== Cricetulus griseus I79_022367 (Nucleobindin-2) ==

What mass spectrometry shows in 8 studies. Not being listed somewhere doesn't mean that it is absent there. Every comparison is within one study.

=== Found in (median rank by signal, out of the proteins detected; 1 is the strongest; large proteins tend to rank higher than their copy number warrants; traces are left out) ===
- CHO-K1GS cells | rank 370 of 4700 (1 study)
- CHO-K1 cells | rank 810 of 3700 (4 studies, 440 to 1300)
- CHO cells | rank 500 of 1100 (1 study)

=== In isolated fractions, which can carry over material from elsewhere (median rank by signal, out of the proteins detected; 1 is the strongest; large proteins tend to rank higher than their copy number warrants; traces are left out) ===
- CHO-K1 cells, culture medium | rank 6 of 100 (1 study)
- CHO cells, culture medium | rank 28 of 1400 (1 study)
- CHO cells, subcellular fractions pooled | rank 330 of 4600 (1 study)

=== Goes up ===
- CHO DP-12 cells in fed-batch suspension culture, day 8; concentrated feed (hyperosmolality) vs control medium addition, day 8: 1.6x (n=4)
- small extracellular vesicles isolated by ultracentrifugation from the culture broth of CHO-K1 suspension cells in bioreactors; stationary phase vs logarithmic phase: 29x (n=2)

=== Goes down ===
- non-antibody-producing CHO-K1GS cells grown in shake-flask culture; stationary phase (168 h) vs exponential growth phase (96 h): 1.7x (n=4)

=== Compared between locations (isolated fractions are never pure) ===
- Cricetulus griseus CHO-K1 cells; small extracellular vesicles vs microvesicles, late death phase: quantified only in EV late death (n=2)
- Cricetulus griseus CHO-K1 cells; small extracellular vesicles vs soluble host cell protein, logarithmic phase: 180x lower (n=2)